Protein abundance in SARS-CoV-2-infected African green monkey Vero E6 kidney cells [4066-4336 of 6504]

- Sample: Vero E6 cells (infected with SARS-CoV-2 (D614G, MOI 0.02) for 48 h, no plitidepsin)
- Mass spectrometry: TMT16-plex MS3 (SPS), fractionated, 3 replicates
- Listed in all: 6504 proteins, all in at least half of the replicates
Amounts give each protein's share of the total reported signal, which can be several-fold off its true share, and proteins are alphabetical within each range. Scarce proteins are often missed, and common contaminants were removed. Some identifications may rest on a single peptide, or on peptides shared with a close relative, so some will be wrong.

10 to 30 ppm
gene	protein	organism
ABCF1	ATP-binding cassette sub-family F member 1	Homo sapiens
ACOX2	Peroxisomal acyl-coenzyme A oxidase 2	Homo sapiens
ACP6	Lysophosphatidic acid phosphatase type 6	Pongo abelii
ACSL5	Long-chain-fatty-acid--CoA ligase 5	Homo sapiens
ADARB1	Double-stranded RNA-specific editase 1	Homo sapiens
ADI1	Acireductone dioxygenase	Macaca mulatta
ADPRH	ADP-ribosylhydrolase ARH1	Homo sapiens
AIFM2	Ferroptosis suppressor protein 1	Homo sapiens
AKTIP	AKT-interacting protein	Homo sapiens
ALDH16A1	Aldehyde dehydrogenase family 16 member A1	Homo sapiens
ANO10	Anoctamin-10	Homo sapiens
AP1S1	AP-1 complex subunit sigma-1A	Homo sapiens
APLF	Aprataxin and PNK-like factor	Homo sapiens
ARFGAP3	ADP-ribosylation factor GTPase-activating protein 3	Macaca fascicularis
ARHGEF11	Rho guanine nucleotide exchange factor 11	Homo sapiens
ARHGEF18	Rho guanine nucleotide exchange factor 18	Homo sapiens
ARID1B	AT-rich interactive domain-containing protein 1B	Homo sapiens
ARSB	Arylsulfatase B	Homo sapiens
ASPSCR1	Tether containing UBX domain for GLUT4	Homo sapiens
ATG9A	Autophagy-related protein 9A	Homo sapiens
ATP1A3	Sodium/potassium-transporting ATPase subunit alpha-3	Homo sapiens
BCL9	B-cell CLL/lymphoma 9 protein	Homo sapiens
BCORL1	BCL-6 corepressor-like protein 1	Homo sapiens
BECN1	Beclin-1	Homo sapiens
BRD7	Bromodomain-containing protein 7	Homo sapiens
BRD8	Bromodomain-containing protein 8	Homo sapiens
BSG	Basigin	Homo sapiens
C19orf53	Leydig cell tumor 10 kDa protein homolog	Homo sapiens
C1orf52	UPF0690 protein C1orf52	Homo sapiens
CACHD1	VWFA and cache domain-containing protein 1	Homo sapiens
CARS2	Probable cysteine--tRNA ligase, mitochondrial	Homo sapiens
CBS	Cystathionine beta-synthase	Macaca fascicularis
CCDC59	Thyroid transcription factor 1-associated protein 26	Homo sapiens
CDK19	Cyclin-dependent kinase 19	Homo sapiens
CEP85	Centrosomal protein of 85 kDa	Homo sapiens
CHD6	Chromodomain-helicase-DNA-binding protein 6	Homo sapiens
CHEK2	Serine/threonine-protein kinase Chk2	Homo sapiens
CHMP7	Charged multivesicular body protein 7	Homo sapiens
CLCN3	H(+)/Cl(-) exchange transporter 3	Homo sapiens
CLDN1	Claudin-1	Homo sapiens
CLDN4	Claudin-4	Chlorocebus sabaeus
CLEC3B	Tetranectin	Homo sapiens
CLK4	Dual specificity protein kinase CLK4	Homo sapiens
CNOT4	CCR4-NOT transcription complex subunit 4	Homo sapiens
COASY	Bifunctional coenzyme A synthase	Homo sapiens
COMMD5	COMM domain-containing protein 5	Homo sapiens
COX4I1	Cytochrome c oxidase subunit 4 isoform 1, mitochondrial	Homo sapiens
COX7C	Cytochrome c oxidase subunit 7C, mitochondrial	Carlito syrichta
CTU1	Cytoplasmic tRNA 2-thiolation protein 1	Homo sapiens
DAB2IP	Disabled homolog 2-interacting protein	Homo sapiens
DCAF5	DDB1- and CUL4-associated factor 5	Homo sapiens
DCAF8	DDB1- and CUL4-associated factor 8	Homo sapiens
DHDH	Trans-1,2-dihydrobenzene-1,2-diol dehydrogenase	Macaca fuscata
DNAJA3	DnaJ homolog subfamily A member 3, mitochondrial	Homo sapiens
DNAJC10	DnaJ homolog subfamily C member 10	Pongo abelii
DNAJC21	DnaJ homolog subfamily C member 21	Homo sapiens
DNAL1	Dynein axonemal light chain 1	Homo sapiens
DNPEP	Aspartyl aminopeptidase	Homo sapiens
DOK1	Docking protein 1	Homo sapiens
DPF2	Zinc finger protein ubi-d4	Homo sapiens
DYNLT1	Dynein light chain Tctex-type 1	Homo sapiens
EEF1AKMT2	EEF1A lysine methyltransferase 2	Homo sapiens
EEF1E1	Eukaryotic translation elongation factor 1 epsilon-1	Homo sapiens
EIF4E2	Eukaryotic translation initiation factor 4E type 2	Homo sapiens
EIF5B	Eukaryotic translation initiation factor 5B	Homo sapiens
ELP4	Elongator complex protein 4	Homo sapiens
ENDOD1	Endonuclease domain-containing 1 protein	Homo sapiens
ETS1	Protein C-ets-1	Homo sapiens
FAM20B	Glycosaminoglycan xylosylkinase	Homo sapiens
FAM98C	Protein FAM98C	Homo sapiens
FBXL18	F-box/LRR-repeat protein 18	Homo sapiens
FKBP5	Peptidyl-prolyl cis-trans isomerase FKBP5	Homo sapiens
FKBPL	FK506-binding protein-like	Homo sapiens
FLAD1	FAD synthase	Homo sapiens
FOXK2	Forkhead box protein K2	Homo sapiens
FTL	Ferritin light chain	Homo sapiens
GAA	Lysosomal alpha-glucosidase	Homo sapiens
GABPA	GA-binding protein alpha chain	Homo sapiens
GANAB	Neutral alpha-glucosidase AB	Macaca fascicularis
GCHFR	GTP cyclohydrolase 1 feedback regulatory protein	Homo sapiens
GIGYF1	GRB10-interacting GYF protein 1	Homo sapiens
GNAO1	Guanine nucleotide-binding protein G(o) subunit alpha	Homo sapiens
GOPC	Golgi-associated PDZ and coiled-coil motif-containing protein	Homo sapiens
GPNMB	Transmembrane glycoprotein NMB	Homo sapiens
GPX1	Glutathione peroxidase 1	Macaca fuscata
GPX8	Probable glutathione peroxidase 8	Homo sapiens
GTF2H2C/GTF2H2	General transcription factor IIH subunit 2-like protein	Homo sapiens
GXYLT1	Glucoside xylosyltransferase 1	Homo sapiens
HDAC3	Histone deacetylase 3	Homo sapiens
HEATR5A	HEAT repeat-containing protein 5A	Homo sapiens
HMGA2	High mobility group protein HMGI-C	Homo sapiens
HMGN2	Non-histone chromosomal protein HMG-17	Homo sapiens
HPS5	BLOC-2 complex member HPS5	Homo sapiens
HYPK	Huntingtin-interacting protein K	Homo sapiens
IBA57	Iron-sulfur cluster assembly factor IBA57, mitochondrial	Homo sapiens
IFIH1	Interferon-induced helicase C domain-containing protein 1	Homo sapiens
IGSF3	Immunoglobulin superfamily member 3	Homo sapiens
INSR	Insulin receptor	Homo sapiens
IQSEC1	IQ motif and SEC7 domain-containing protein 1	Homo sapiens
ISCA2	Iron-sulfur cluster assembly 2 homolog, mitochondrial	Homo sapiens
KANK1	KN motif and ankyrin repeat domain-containing protein 1	Homo sapiens
KANSL1	KAT8 regulatory NSL complex subunit 1	Homo sapiens
KANSL2	KAT8 regulatory NSL complex subunit 2	Homo sapiens
KDELR1	ER lumen protein-retaining receptor 1	Homo sapiens
KDM1B	Lysine-specific histone demethylase 2	Homo sapiens
KDM5C	Lysine-specific demethylase 5C	Homo sapiens
KIF1B	Kinesin-like protein KIF1B	Homo sapiens
KIF7	Kinesin-like protein KIF7	Homo sapiens
KIFC3	Kinesin-like protein KIFC3	Homo sapiens
KSR1	Kinase suppressor of Ras 1	Homo sapiens
KYNU	Kynureninase	Homo sapiens
LARP1B	La-related protein 1B	Homo sapiens
LGALS7	Galectin-7	Homo sapiens
LIMK1	LIM domain kinase 1	Homo sapiens
LRRC8C	Volume-regulated anion channel subunit LRRC8C	Homo sapiens
LRRC8D	Volume-regulated anion channel subunit LRRC8D	Homo sapiens
MAGT1	Dolichyl-diphosphooligosaccharide--protein glycosyltransferase subunit MAGT1	Homo sapiens
MAP2K4	Dual specificity mitogen-activated protein kinase kinase 4	Homo sapiens
MAP3K7	Mitogen-activated protein kinase kinase kinase 7	Homo sapiens
MAP4K2	Mitogen-activated protein kinase kinase kinase kinase 2	Homo sapiens
MAP7D1	MAP7 domain-containing protein 1	Homo sapiens
MAPK8IP3	C-Jun-amino-terminal kinase-interacting protein 3	Homo sapiens
MARCHF5	E3 ubiquitin-protein ligase MARCHF5	Chlorocebus sabaeus
MARS2	Methionine--tRNA ligase, mitochondrial	Homo sapiens
MAX	Protein max	Homo sapiens
MBIP	MAP3K12-binding inhibitory protein 1	Homo sapiens
METTL1	tRNA (guanine-N(7)-)-methyltransferase	Homo sapiens
Mgu	Uroporphyrinogen-III synthase	Homo sapiens
MID1	E3 ubiquitin-protein ligase Midline-1	Homo sapiens
MOCS2	Molybdopterin synthase catalytic subunit	Pongo abelii
MRPL20	Large ribosomal subunit protein bL20m	Homo sapiens
MRPL44	Large ribosomal subunit protein mL44	Homo sapiens
MRPL53	Large ribosomal subunit protein mL53	Homo sapiens
MRPL55	Large ribosomal subunit protein mL55	Homo sapiens
MRPS10	Small ribosomal subunit protein uS10m	Homo sapiens
MRPS12	Small ribosomal subunit protein uS12m	Homo sapiens
MTF2	Metal-response element-binding transcription factor 2	Homo sapiens
MTRR	Methionine synthase reductase	Homo sapiens
MTX3	Metaxin-3	Homo sapiens
MUL1	Mitochondrial ubiquitin ligase activator of NFKB 1	Homo sapiens
MYD88	Myeloid differentiation primary response protein MyD88	Cercocebus atys
NBEA	Neurobeachin	Homo sapiens
NCAPG2	Condensin-2 complex subunit G2	Homo sapiens
NCAPH2	Condensin-2 complex subunit H2	Homo sapiens
NCDN	Neurochondrin	Homo sapiens
NDRG2	Protein NDRG2	Pongo abelii
NDUFA6	NADH dehydrogenase [ubiquinone] 1 alpha subcomplex subunit 6	Gorilla gorilla
NDUFS1	NADH-ubiquinone oxidoreductase 75 kDa subunit, mitochondrial	Macaca fascicularis
NEPRO	Nucleolus and neural progenitor protein	Homo sapiens
NEU1	Sialidase-1	Homo sapiens
NFAT5	Nuclear factor of activated T-cells 5	Homo sapiens
NME6	Nucleoside diphosphate kinase 6	Homo sapiens
NME7	Nucleoside diphosphate kinase homolog 7	Homo sapiens
NOP10	H/ACA ribonucleoprotein complex subunit 3	Homo sapiens
NOVA2	RNA-binding protein Nova-2	Homo sapiens
NPC1	NPC intracellular cholesterol transporter 1	Homo sapiens
NPEPL1	Probable aminopeptidase NPEPL1	Homo sapiens
NSMCE3	Non-structural maintenance of chromosomes element 3 homolog	Homo sapiens
NUBP1	Cytosolic Fe-S cluster assembly factor NUBP1	Homo sapiens
NUDT18	8-oxo-dGDP phosphatase NUDT18	Homo sapiens
NUDT8	Mitochondrial coenzyme A diphosphatase NUDT8	Homo sapiens
NUMBL	Numb-like protein	Homo sapiens
OGFR	Opioid growth factor receptor	Homo sapiens
ORC3	Origin recognition complex subunit 3	Homo sapiens
PAAF1	Proteasomal ATPase-associated factor 1	Homo sapiens
PAOX	Peroxisomal N(1)-acetyl-spermine/spermidine oxidase	Homo sapiens
PARL	Presenilin-associated rhomboid-like protein, mitochondrial	Homo sapiens
PASK	PAS domain-containing serine/threonine-protein kinase	Homo sapiens
PCBD2	Pterin-4-alpha-carbinolamine dehydratase 2	Homo sapiens
PDCD4	Programmed cell death protein 4	Pongo abelii
PDSS2	All trans-polyprenyl-diphosphate synthase PDSS2	Homo sapiens
PEX3	Peroxisomal biogenesis factor 3	Homo sapiens
PFDN1	Prefoldin subunit 1	Pongo abelii
PFKM	ATP-dependent 6-phosphofructokinase, muscle type	Macaca fascicularis
PHF12	PHD finger protein 12	Homo sapiens
PHF8	Histone lysine demethylase PHF8	Homo sapiens
PLCB4	1-phosphatidylinositol 4,5-bisphosphate phosphodiesterase beta-4	Homo sapiens
PMS2	Mismatch repair endonuclease PMS2	Homo sapiens
POLR1F	DNA-directed RNA polymerase I subunit RPA43	Homo sapiens
POLRMT	DNA-directed RNA polymerase, mitochondrial	Homo sapiens
PPFIBP1	Liprin-beta-1	Homo sapiens
PQBP1	Polyglutamine-binding protein 1	Gorilla gorilla
PRCC	Proline-rich protein PRCC	Homo sapiens
PRCP	Lysosomal Pro-X carboxypeptidase	Pongo abelii
PTPN3	Tyrosine-protein phosphatase non-receptor type 3	Homo sapiens
RAB1B	Ras-related protein Rab-1B	Homo sapiens
RAB32	Ras-related protein Rab-32	Homo sapiens
RABEP2	Rab GTPase-binding effector protein 2	Pongo abelii
RABGAP1L	Rab GTPase-activating protein 1-like, isoform 10	Homo sapiens
RAD54L2	Helicase ARIP4	Homo sapiens
RANGRF	Ran guanine nucleotide release factor	Homo sapiens
RAP1A	Ras-related protein Rap-1A	Homo sapiens
RAPH1	Ras-associated and pleckstrin homology domains-containing protein 1	Homo sapiens
RBIS	Ribosomal biogenesis factor	Homo sapiens
RBM12	RNA-binding protein 12	Pongo abelii
RBM4	RNA-binding protein 4	Homo sapiens
RIN1	Ras and Rab interactor 1	Homo sapiens
RMND5A	E3 ubiquitin-protein transferase RMND5A	Homo sapiens
RNASEH2A	Ribonuclease H2 subunit A	Homo sapiens
RNF123	E3 ubiquitin-protein ligase RNF123	Homo sapiens
ROBO2	Roundabout homolog 2	Homo sapiens
RPUSD3	Mitochondrial mRNA pseudouridine synthase RPUSD3	Homo sapiens
RRS1	Ribosome biogenesis regulatory protein homolog	Homo sapiens
Rusf1	RUS family member 1	Pongo abelii
SCO2	Protein SCO2 homolog, mitochondrial	Homo sapiens
SERINC1	Serine incorporator 1	Homo sapiens
SERPINB6	Serpin B6	Macaca fascicularis
SF3B4	Splicing factor 3B subunit 4	Homo sapiens
SHB	SH2 domain-containing adapter protein B	Homo sapiens
SIRPA	Tyrosine-protein phosphatase non-receptor type substrate 1	Homo sapiens
SIRT6	NAD-dependent protein deacylase sirtuin-6	Homo sapiens
SLC15A4	Solute carrier family 15 member 4	Homo sapiens
SLC25A35	Solute carrier family 25 member 35	Homo sapiens
SNX17	Sorting nexin-17	Homo sapiens
SPG11	Spatacsin	Homo sapiens
SRGAP1	SLIT-ROBO Rho GTPase-activating protein 1	Homo sapiens
SS18	Protein SSXT	Homo sapiens
ST3GAL1	CMP-N-acetylneuraminate-beta-galactosamide-alpha-2,3-sialyltransferase 1	Homo sapiens
STX2	Syntaxin-2	Homo sapiens
STXBP4	Syntaxin-binding protein 4	Homo sapiens
SUMO3	Small ubiquitin-related modifier 3	Homo sapiens
SYNC	Syncoilin	Homo sapiens
SYNJ1	Synaptojanin-1	Homo sapiens
TADA1	Transcriptional adapter 1	Homo sapiens
TAF4	Transcription initiation factor TFIID subunit 4	Homo sapiens
TAF5L	TAF5-like RNA polymerase II p300/CBP-associated factor-associated factor 65 kDa subunit 5L	Homo sapiens
TARBP2	RISC-loading complex subunit TARBP2	Homo sapiens
TBC1D22A	TBC1 domain family member 22A	Homo sapiens
TBP	TATA-box-binding protein	Homo sapiens
TCP1	T-complex protein 1 subunit alpha	Homo sapiens
TEAD1	Transcriptional enhancer factor TEF-1	Homo sapiens
TEFM	Transcription elongation factor, mitochondrial	Homo sapiens
TEX30	Testis-expressed protein 30	Homo sapiens
TGS1	Trimethylguanosine synthase	Homo sapiens
TMCO1	Calcium load-activated calcium channel	Homo sapiens
TMED1	Transmembrane emp24 domain-containing protein 1	Homo sapiens
TMED5	Transmembrane emp24 domain-containing protein 5	Pongo abelii
TMEM102	Transmembrane protein 102	Homo sapiens
TMEM161B	Transmembrane protein 161B	Homo sapiens
TMEM201	Transmembrane protein 201	Homo sapiens
TNRC6B	Trinucleotide repeat-containing gene 6B protein	Homo sapiens
TRABD	TraB domain-containing protein	Homo sapiens
TRAF2	TNF receptor-associated factor 2	Homo sapiens
TRIAP1	TP53-regulated inhibitor of apoptosis 1	Homo sapiens
TRIM26	Tripartite motif-containing protein 26	Homo sapiens
TSSC4	U5 small nuclear ribonucleoprotein TSSC4	Homo sapiens
TTC1	Tetratricopeptide repeat protein 1	Homo sapiens
TYW1	S-adenosyl-L-methionine-dependent tRNA 4-demethylwyosine synthase TYW1	Homo sapiens
UBE2F	NEDD8-conjugating enzyme UBE2F	Homo sapiens
UBN2	Ubinuclein-2	Homo sapiens
USH1C	Harmonin	Homo sapiens
USP13	Ubiquitin carboxyl-terminal hydrolase 13	Homo sapiens
UTP23	rRNA-processing protein UTP23 homolog	Homo sapiens
VPS26B	Vacuolar protein sorting-associated protein 26B	Homo sapiens
WDR59	GATOR2 complex protein WDR59	Homo sapiens
WWC1	Protein KIBRA	Homo sapiens
YES1	Tyrosine-protein kinase Yes	Homo sapiens
YOD1	Ubiquitin thioesterase OTU1	Homo sapiens
YRDC	Threonylcarbamoyl-AMP synthase	Homo sapiens
ZCCHC3	Zinc finger CCHC domain-containing protein 3	Homo sapiens
ZFAND1	AN1-type zinc finger protein 1	Homo sapiens
ZFAND5	AN1-type zinc finger protein 5	Homo sapiens
ZFP36L1	mRNA decay activator protein ZFP36L1	Homo sapiens
ZNF143	Zinc finger protein 143	Homo sapiens
ZNF217	Zinc finger protein 217	Homo sapiens
ZNF259	Zinc finger protein ZPR1	Papio anubis
ZNF318	Zinc finger protein 318	Homo sapiens
ZNF385A	Zinc finger protein 385A	Homo sapiens
ZNF644	Zinc finger protein 644	Homo sapiens
ZNF687	Zinc finger protein 687	Homo sapiens
ZSWIM8	Zinc finger SWIM domain-containing protein 8	Homo sapiens